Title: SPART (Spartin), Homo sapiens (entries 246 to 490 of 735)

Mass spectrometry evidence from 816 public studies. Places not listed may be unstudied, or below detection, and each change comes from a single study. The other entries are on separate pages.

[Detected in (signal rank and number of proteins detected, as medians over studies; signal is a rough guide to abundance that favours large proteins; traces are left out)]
* BT40 cells | rank 1900 of 4600 (1 study)
* OVCAR-8 cells | rank 2200 of 6300 (2 studies, 2100 to 2300)
* iPSC-derived neural cells | rank 2500 of 8300 (1 study)
* low-density neutrophils | rank 1600 of 3200 (1 study)
* NCI-H2030 cells | rank 2100 of 5600 (2 studies, 1700 to 2500)
* perirhinal cortex | rank 2000 of 4900 (1 study)
* synovial fibroblasts | rank 2200 of 6000 (1 study)
* UPMD2 cells | rank 1600 of 3200 (1 study)
* MUTZ-3 cells | rank 1800 of 4200 (1 study)
* OECM-1 cells | rank 2300 of 6700 (1 study)
* H9 embryonic stem cells | rank 1900 of 4600 (1 study)
* 786-O cells | rank 1300 of 2200 (1 study)
* brainstem | rank 1800 of 4000 (1 study)
* MDA-MB-231 cells | rank 2100 of 5300 (26 studies, middle half 1600 to 2600)
* HEL cells | rank 2100 of 5500 (1 study)
* HPNE cells | rank 2000 of 4900 (1 study)
* pancreatic neuroendocrine neoplasm | rank 2400 of 7000 (1 study)
* HMy2.C1R cells | rank 2500 of 7700 (1 study)
* SD-1 cells | rank 2200 of 5700 (1 study)
* neural stem cells | rank 2700 of 8400 (2 studies, 2300 to 3000)
* HaCaT cells | rank 2700 of 8400 (3 studies, 2000 to 3700)
* differentiated neural progenitor cells | rank 2300 of 5900 (1 study)
* melanoma | rank 2500 of 7400 (2 studies, 1100 to 3900)
* cancer-associated fibroblasts | rank 2400 of 6700 (2 studies, 1200 to 3600)
* synovial membrane | rank 2500 of 7000 (1 study)
* HFF-1 cells | rank 2000 of 4700 (4 studies, 1300 to 2600)
* temporal cortex | rank 2100 of 4800 (2 studies, 2000 to 2100)
* SU-DIPGXIII cells | rank 1500 of 2600 (1 study)
* A549-hACE2 cells | rank 2400 of 6700 (1 study)
* neural progenitor cells | rank 2500 of 7300 (3 studies, 1600 to 3200)
* thoracic aorta | rank 2500 of 6800 (1 study)
* Purkinje cells | rank 1700 of 3400 (1 study)
* circulating osteoprogenitor cells | rank 1600 of 2900 (1 study)
* H226 cells | rank 1700 of 3100 (1 study)
* A549-hACE2 cells (Homo sapiens with Severe acute respiratory syndrome coronavirus 2) | rank 2500 of 6700 (1 study)
* telencephalic organoids | rank 2300 of 5900 (1 study)
* trigeminal ganglion | rank 1400 of 2300 (1 study)
* kidney | rank 2200 of 5400 (2 studies, 2000 to 2500)
* brain | rank 2200 of 5100 (3 studies, 2000 to 2500)
* granulosa cells | rank 1900 of 4000 (4 studies, 1600 to 2000)
* trophectoderm stem cells | rank 1700 of 3000 (1 study)
* MEG-01 cells | rank 2600 of 7300 (2 studies, 2500 to 2800)
* podocytes | rank 1500 of 2400 (1 study)
* colon submucosa/wall | rank 1700 of 3000 (1 study)
* A549 cells | rank 2600 of 6900 (21 studies, middle half 2300 to 3000)
* mobilized peripheral blood CD34+ cells | rank 2800 of 8300 (1 study)
* dermal microvascular endothelial cells | rank 2500 of 6700 (2 studies, 1400 to 3700)
* olfactory neuroepithelial cells | rank 1700 of 2900 (1 study)
* A549 cells (Homo sapiens with Influenza A virus) | rank 2900 of 8600 (3 studies, 2600 to 3900)
* cervical squamous cell carcinoma cells | rank 2500 of 6300 (1 study)
* macrophages | rank 1900 of 3600 (2 studies, 1600 to 2200)
* brainstem organoids | rank 1700 of 3000 (1 study)
* bone marrow leukemic blasts | rank 1500 of 2200 (1 study)
* cerebellum | rank 1900 of 3700 (4 studies, 1500 to 2100)
* naive pluripotent stem cells | rank 2100 of 4300 (1 study)
* OV231 cells | rank 2700 of 7200 (1 study)
* frontal cortex | rank 2400 of 5500 (2 studies, 2300 to 2500)
* cerebral organoids | rank 2600 of 6500 (6 studies, 1200 to 4000)
* myoblasts | rank 1900 of 3400 (1 study)
* diffuse intrinsic pontine glioma cells | rank 1900 of 3300 (1 study)
* NCI-H838 cells | rank 1800 of 3100 (1 study)
* monocyte-derived mature dendritic cells | rank 2000 of 3900 (1 study)
* occipital cortex | rank 2000 of 3800 (1 study)
* neural stem cell spheroids | rank 1700 of 2600 (1 study)
* NLF cells | rank 1900 of 3600 (1 study)
* RD cells | rank 2900 of 7700 (2 studies, 2400 to 3300)
* myoblasts (Homo sapiens with Zika virus) | rank 1900 of 3300 (1 study)
* platelets | rank 2000 of 3800 (2 studies, 1700 to 2300)
* Expi293F cells | rank 1900 of 3400 (1 study)
* brown adipocytes | rank 1800 of 3100 (1 study)
* iPSC-derived cardiomyocyte differentiation culture | rank 2200 of 4400 (1 study)
* monocyte-derived mature dendritic cells (Homo sapiens with Human alphaherpesvirus 1) | rank 2100 of 3900 (1 study)
* LN-229 cells | rank 1800 of 2900 (1 study)
* H1944 cells | rank 1700 of 2700 (1 study)
* skull | rank 2400 of 5100 (1 study)
* A375R cells | rank 2500 of 5600 (1 study)
* peripheral blood mononuclear cells | rank 2700 of 6300 (3 studies, 1600 to 3300)
* ERα-CALUX cells | rank 2300 of 4700 (1 study)
* MCF7 and T47D cells | rank 2900 of 7400 (1 study)
* THP-1 cells (Homo sapiens with Semliki Forest virus) | rank 2400 of 4900 (1 study)
* iPSC-derived macrophages | rank 2300 of 4500 (4 studies, 1500 to 4200)
* Huh7 cells | rank 2800 of 6900 (4 studies, 1900 to 6700)
* MelJuSo cells | rank 2400 of 5000 (2 studies)
* THP-1 macrophages (Homo sapiens with Vaccinia virus) | rank 2900 of 7200 (1 study)
* EA.hy926 cells | rank 3000 of 7900 (2 studies, 2500 to 3500)
* olfactory bulb | rank 1900 of 3000 (2 studies, 1700 to 2000)
* testis | rank 2600 of 5700 (1 study)
* HMEC-1 cells | rank 2000 of 3300 (1 study)
* UM-UC-3 cells | rank 2200 of 4100 (2 studies, 1700 to 2700)
* hepatic progenitor cells | rank 2000 of 3400 (1 study)
* K562 cells | rank 2700 of 6200 (19 studies, middle half 2400 to 3400)
* SK-N-BE(2) cells | rank 2800 of 6800 (2 studies, 1900 to 3800)
* monocyte-derived mature dendritic cells (Homo sapiens with Human alphaherpesvirus 2) | rank 2200 of 3900 (1 study)
* right atrium | rank 2500 of 5200 (2 studies, 2200 to 2800)
* QBI-293 cells | rank 2900 of 7000 (1 study)
* H460 cells | rank 2400 of 4800 (2 studies, 1700 to 3100)
* nasal epithelium ALI culture | rank 2300 of 4300 (1 study)
* blood neutrophils | rank 2300 of 4200 (4 studies, 1100 to 2700)
* N/TERT keratinocytes | rank 2400 of 4700 (1 study)
* pelvis bone marrow | rank 2600 of 5500 (1 study)
* THP-1 macrophages | rank 2600 of 5500 (5 studies, 1600 to 3700)
* mature monocyte-derived dendritic cells (Homo sapiens with human herpesvirus 1) | rank 2200 of 3800 (1 study)
* HFF-1 cells (Homo sapiens with Monkeypox virus) | rank 1900 of 3000 (1 study)
* iPSC-derived astrocytes | rank 2900 of 6800 (4 studies, 1400 to 4100)
* vertebra bone marrow | rank 2600 of 5400 (1 study)
* glioblastoma stem cells | rank 2100 of 3400 (1 study)
* lung | rank 2700 of 5800 (5 studies, 1900 to 3600)
* SK-BR-3 cells | rank 2700 of 5700 (2 studies, 2600 to 2800)
* U-87 MG cells | rank 3200 of 7900 (2 studies, 3100 to 3300)
* iPSC-derived microglia | rank 2900 of 6700 (2 studies, 2400 to 3400)
* pelvis | rank 2600 of 5400 (1 study)
* aortic valve | rank 2200 of 3800 (1 study)
* GAMG cells | rank 3000 of 7000 (2 studies, 2600 to 3400)
* adipose tissue mast cells | rank 2000 of 3000 (1 study)
* PANC-1 cells | rank 3100 of 7200 (4 studies, 1700 to 4200)
* iPSC-derived podocytes | rank 2100 of 3400 (1 study)
* neuroepithelial stem cells | rank 2100 of 3200 (1 study)
* dorsolateral prefrontal cortex | rank 2000 of 2800 (1 study)
* Caki-2 cells | rank 2100 of 3300 (1 study)
* Huh7 cells (Homo sapiens with Severe acute respiratory syndrome coronavirus 2) | rank 2800 of 5900 (2 studies, 2500 to 3200)
* fibroblasts | rank 3000 of 6800 (5 studies, 1300 to 3300)
* mitral valve | rank 2000 of 3000 (1 study)
* olfactory mucosa | rank 2100 of 3300 (1 study)
* KYSE-270 cells | rank 3400 of 8300 (1 study)
* Hs 578T cells | rank 2800 of 5600 (2 studies)
* Ewing sarcoma cells | rank 3200 of 7300 (1 study)
* myotubes | rank 2300 of 3700 (2 studies, 1400 to 3100)
* PSN1 cells | rank 3500 of 8900 (1 study)
* dentate gyrus | rank 2600 of 4900 (1 study)
* SKOV3-IP1 cells | rank 3000 of 6300 (1 study)
* peripheral blood leukemia cells | rank 2800 of 5600 (3 studies, 2700 to 3200)
* nasal epithelium ALI culture (Homo sapiens with Severe acute respiratory syndrome coronavirus 2) | rank 2500 of 4300 (1 study)
* left atrium | rank 2700 of 5300 (1 study)
* trophoblast stem cells | rank 2800 of 5200 (2 studies, 2700 to 2800)
* H4 neuroglioma cells | rank 2200 of 3500 (1 study)
* HFFF-TERT fibroblasts (Homo sapiens with human cytomegalovirus) | rank 2900 of 5800 (1 study)
* H4 cells | rank 2700 of 5100 (1 study)
* colon | rank 2900 of 5800 (2 studies, 2200 to 3600)
* peripheral blood leukocytes | rank 2400 of 4100 (1 study)
* IMR-32 cells | rank 2200 of 3200 (1 study)
* AML blasts | rank 2900 of 5800 (2 studies, 2400 to 3400)
* MCF-7 cells | rank 3400 of 7600 (10 studies, middle half 2800 to 4100)
* bladder cancer cell lines | rank 2700 of 4900 (1 study)
* iPSC-derived midbrain progenitor cells | rank 3100 of 6700 (1 study)
* skull bone marrow | rank 2500 of 4300 (1 study)
* urinary bladder | rank 2600 of 4600 (1 study)
* LUHMES cells | rank 2700 of 4700 (2 studies, 2100 to 3200)
* BLM cells | rank 3400 of 7700 (1 study)
* bronchial epithelial cells (Homo sapiens with Severe acute respiratory syndrome coronavirus 2) | rank 2900 of 5400 (1 study)
* CD34+ bone marrow cells | rank 2500 of 4100 (1 study)
* pancreatic tumor | rank 3500 of 8200 (2 studies, 2400 to 4700)
* NIH:OVCAR-3 cells | rank 2700 of 4900 (1 study)
* lung tumor | rank 3000 of 5800 (2 studies, 2600 to 3400)
* breast | rank 3000 of 5900 (1 study)
* monocytes | rank 2500 of 3900 (1 study)
* keratinocytes | rank 2600 of 4200 (5 studies, 2200 to 3200)
* SW1990 cells | rank 3300 of 7000 (1 study)
* pancreatic cancer cells | rank 3100 of 6300 (1 study)
* Kasumi-1 cells | rank 2700 of 4500 (3 studies, 2000 to 2700)
* OVCAR-3 cells | rank 3700 of 8700 (2 studies, 3500 to 3900)
* 143B cells | rank 2700 of 4500 (1 study)
* intermediate monocytes | rank 2600 of 4100 (1 study)
* A549 cells (Homo sapiens with Influenza B virus) | rank 2900 of 5300 (1 study)
* DU145 cells | rank 3200 of 6200 (2 studies, 2800 to 3500)
* high-grade glioma | rank 2800 of 4600 (1 study)
* bronchial epithelial cells | rank 3000 of 5500 (1 study)
* BE(2)-C cells | rank 3000 of 5400 (2 studies, 950 to 5100)
* bronchial epithelial cells (Homo sapiens with Severe acute respiratory syndrome-related coronavirus) | rank 3000 of 5400 (1 study)
* kidney organoids | rank 2500 of 3800 (2 studies, 2300 to 2800)
* NBL-S cells | rank 2600 of 3900 (1 study)
* skin | rank 3000 of 5400 (1 study)
* metastatic pancreatic ductal adenocarcinoma tumor | rank 3400 of 7000 (1 study)
* NCI-H929 cells | rank 3800 of 8500 (1 study)
* peripheral blood AML blasts | rank 3100 of 5500 (1 study)
* U2OS cells | rank 3500 of 7000 (10 studies, middle half 2800 to 3900)
* patient-derived glioblastoma cells | rank 2700 of 4100 (1 study)
* NCI-H1975 cells | rank 3700 of 7900 (1 study)
* hippocampal graft (Homo sapiens with Mus musculus) | rank 3600 of 7600 (1 study)
* heart | rank 2700 of 4200 (1 study)
* 22Rv1 cells | rank 3000 of 5100 (1 study)
* pluripotent stem cell-derived neurons | rank 2700 of 4100 (1 study)
* medulloblastoma | rank 3700 of 7700 (2 studies, 3500 to 3900)
* LP-1 cells | rank 3800 of 8100 (1 study)
* ovarian tumor | rank 3600 of 7300 (3 studies, 2500 to 5000)
* Jurkat cells | rank 3700 of 7500 (7 studies, 2700 to 4400)
* SH-SY5Y cells | rank 3800 of 8000 (10 studies, middle half 3000 to 4300)
* HMC3 cells | rank 3900 of 8200 (1 study)
* pancreatic duct-like organoids | rank 2800 of 4200 (1 study)
* cultured adipocytes | rank 3300 of 6000 (1 study)
* neutrophils | rank 3000 of 5000 (1 study)
* DKFZ-BT66 cells | rank 3300 of 5700 (1 study)
* acute myeloid leukemia cells | rank 2800 of 4300 (1 study)
* breast tumor | rank 3200 of 5400 (2 studies, 2500 to 3900)
* medulloblastoma tumor | rank 3900 of 8300 (1 study)
* limbal epithelial stem cells | rank 2800 of 4100 (1 study)
* MFM223 and MDA-MB-231 cells | rank 3600 of 6900 (1 study)
* iPSC-derived midbrain dopaminergic neurons | rank 3600 of 6800 (2 studies, 3400 to 3800)
* SU.86.86 cells | rank 3900 of 7900 (1 study)
* cardiac fibroblasts | rank 2800 of 3900 (1 study)
* induced neurons | rank 4000 of 8100 (2 studies, 2700 to 5200)
* DKFZ-BT40 cells | rank 3300 of 5600 (1 study)
* iPSC-derived endothelial cells | rank 3600 of 6700 (1 study)
* LGG275 astrocytoma cells | rank 3200 of 5300 (1 study)
* T47D cells | rank 3500 of 6200 (2 studies, 3500 to 3600)
* iPSC-derived cardiac cells | rank 3700 of 6800 (1 study)
* sperm | rank 3200 of 5000 (3 studies, 3000 to 3500)
* skin organoid epidermis | rank 3800 of 7100 (1 study)
* HEK293T cells (Homo sapiens with Severe acute respiratory syndrome coronavirus 2) | rank 3300 of 5200 (1 study)
* liver | rank 3700 of 6600 (4 studies, 1400 to 4900)
* memory T cells | rank 3400 of 5500 (1 study)
* PEO1 cells | rank 3700 of 6300 (1 study)
* IGROV1 cells | rank 3300 of 5200 (1 study)
* EBC-1 cells | rank 3900 of 7100 (1 study)
* A549-ACE2 cells (Homo sapiens with Severe acute respiratory syndrome-related coronavirus) | rank 3500 of 5700 (1 study)
* choroid plexus organoids | rank 3700 of 6300 (1 study)
* HepG2 cells | rank 4200 of 7900 (8 studies, middle half 3600 to 4600)
* pancreatic islets | rank 3900 of 6900 (1 study)
* MDA-MB-468 cells | rank 3600 of 5600 (3 studies, 1900 to 5400)
* bone marrow plasma cells | rank 3700 of 5900 (1 study)
* CD4+ T cells | rank 4200 of 7700 (2 studies, 3200 to 5300)
* CD4+CCR6+ T cells | rank 3400 of 5000 (1 study)
* left ventricle | rank 3900 of 6200 (3 studies, 3100 to 4100)
* BT-474 cells | rank 3700 of 5600 (1 study)
* COR-L24 cells | rank 4600 of 8500 (1 study)
* HUVEC-CS cells | rank 3900 of 5900 (1 study)
* naive T cells | rank 3700 of 5400 (1 study)
* esophagus | rank 3900 of 6000 (1 study)
* A549 cells (Homo sapiens with Human adenovirus C serotype 5) | rank 3800 of 5600 (1 study)
* ML-2 cells | rank 3900 of 5800 (1 study)
* induced hepatocytes | rank 3900 of 5900 (1 study)
* blastocyst | rank 3900 of 5800 (1 study)
* prostate cancer cells | rank 5100 of 9600 (1 study)
* LS180 cells | rank 5400 of 11000 (1 study)
* HCT116 cells | rank 5200 of 9900 (2 studies, 4800 to 5600)
* stem cell-derived cerebral organoids | rank 3900 of 5600 (1 study)
* OPM-2 cells | rank 4800 of 8100 (1 study)
* organotypic epidermis | rank 4300 of 6700 (1 study)
* PC-3 cells | rank 4600 of 7500 (4 studies, 4200 to 5400)
* TT cells | rank 4900 of 8100 (1 study)
* Hep3B2.1-7 cells | rank 4500 of 6600 (1 study)
* GSC456 glioblastoma stem cells | rank 4700 of 7000 (1 study)
* head and neck squamous cell carcinoma tumor | rank 5400 of 9200 (1 study)
* colorectal tumor | rank 5700 of 10000 (1 study)
* cultured cancer cells | rank 5300 of 8300 (1 study)
* D283 Med cells | rank 5700 of 9600 (1 study)